**Bos taurus HPX – Hemopexin**

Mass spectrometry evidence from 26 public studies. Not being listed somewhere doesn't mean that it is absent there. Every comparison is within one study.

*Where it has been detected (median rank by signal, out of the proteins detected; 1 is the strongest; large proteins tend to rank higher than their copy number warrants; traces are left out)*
blood serum [#13 of 400 (1 study)]
corpus luteum [#31 of 1700 (1 study)]
testis [#70 of 4400 (1 study)]
vitreous humor [#37 of 1200 (1 study)]
blood plasma [#20 of 220 (2 studies, 12 to 29)]
foodcrust [#31 of 230 (1 study)]
milk (Bos mutus with Bos taurus) [#74 of 410 (1 study)]
milk [#81 of 410 (2 studies, 64 to 98)]
anterior pituitary [#250 of 3800 (1 study)]
skeletal muscle [#130 of 940 (1 study)]
rumen epithelium [#240 of 3000 (1 study)]
kidney [#450 of 5200 (1 study)]
submandibular gland [#360 of 3100 (1 study)]
arcuate nucleus [#430 of 4300 (1 study)]
kefir (microbial community with Bos taurus) [#140 of 390 (1 study)]
rumen wall [#170 of 560 (1 study)]
longissimus thoracis muscle [#180 of 600 (1 study)]
yogurt (microbial community with Bos taurus) [#200 of 580 (1 study)]
cottage cheese (microbial community with Bos taurus) [#230 of 700 (1 study)]
liver [#240 of 720 (1 study)]
sour cream (microbial community with Bos taurus) [#200 of 400 (1 study)]
Brie cheese (microbial community with Bos taurus) [#560 of 1400 (1 study)]
cerebral cortex [#820 of 1200 (1 study)]
cumulus cells [#1200 of 2100 (1 study)]

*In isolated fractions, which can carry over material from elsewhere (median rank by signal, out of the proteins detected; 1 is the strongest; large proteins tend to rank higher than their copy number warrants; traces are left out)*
fetal bovine serum, small extracellular vesicles [#24 of 800 (1 study)]
blood serum, filter-retained particles [#46 of 1100 (1 study)]
milk, extracellular vesicles [#96 of 490 (1 study)]
wastewater, soluble fraction (Homo sapiens with Sus scrofa with Gallus gallus with Bos taurus with Rattus norvegicus with Mus musculus) [#110 of 620 (1 study)]
ovarian medulla, decellularized extracellular matrix [#260 of 2200 (1 study)]
infant formula, extracellular vesicles [#140 of 480 (1 study)]
ovarian cortex, decellularized extracellular matrix [#340 of 1900 (1 study)]
uterine fluid, extracellular vesicles [#430 of 2100 (1 study)]
endometrium, decellularized extracellular matrix [#520 of 1900 (1 study)]

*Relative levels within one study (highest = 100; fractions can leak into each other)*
ovarian medulla decellularized extracellular matrix 100, ovarian cortex decellularized extracellular matrix 62, endometrium decellularized extracellular matrix 36, oviduct decellularized extracellular matrix 23

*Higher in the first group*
high plane of nutrition vs moderate plane of nutrition, in anterior pituitary gland of 21-week-old Angus heifer calves: 1.7x (n=12)

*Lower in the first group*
heat inactivation after EV depletion vs no heat inactivation, in small extracellular vesicles isolated by ultracentrifugation from foetal bovine serum: 2.5x (n=3)
heat inactivation after EV depletion vs heat inactivation before EV depletion, in small extracellular vesicles isolated by ultracentrifugation from foetal bovine serum: 3.4x (n=3)

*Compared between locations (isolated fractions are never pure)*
endometrium vs oviduct, in Bos taurus decellularized extracellular matrix: 1.5x higher (n=10)
ovarian cortex vs ovarian medulla, in Bos taurus decellularized extracellular matrix: 1.6x lower (n=10)